# Neurospora crassa NCU03009 (Zuotin)

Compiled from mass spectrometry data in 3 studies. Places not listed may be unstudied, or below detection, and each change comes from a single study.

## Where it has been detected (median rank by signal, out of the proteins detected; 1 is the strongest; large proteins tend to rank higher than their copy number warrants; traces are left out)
- mycelium [rank 350 of 3600 (1 study)]
- conidia [rank 450 of 3600 (1 study)]
- cultured cells [rank 440 of 3200 (2 studies, 330 to 550)]